== Os02g0637000 – Putative ripening-related protein 2, Oryza sativa ==

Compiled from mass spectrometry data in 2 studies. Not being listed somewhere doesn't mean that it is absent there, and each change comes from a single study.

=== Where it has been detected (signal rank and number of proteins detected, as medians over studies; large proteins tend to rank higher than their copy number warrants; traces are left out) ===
shoot: no. 880 of 4300 (1 study)
shoot (Oryza sativa with Rhizoctonia solani): no. 1100 of 4300 (1 study)
seedling: no. 1700 of 4200 (1 study)

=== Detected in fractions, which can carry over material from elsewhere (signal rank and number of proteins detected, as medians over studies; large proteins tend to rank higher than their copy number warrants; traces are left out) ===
shoot, extracellular vesicles: no. 660 of 3900 (1 study)
shoot, extracellular vesicles (Oryza sativa with Rhizoctonia solani): no. 740 of 3300 (1 study)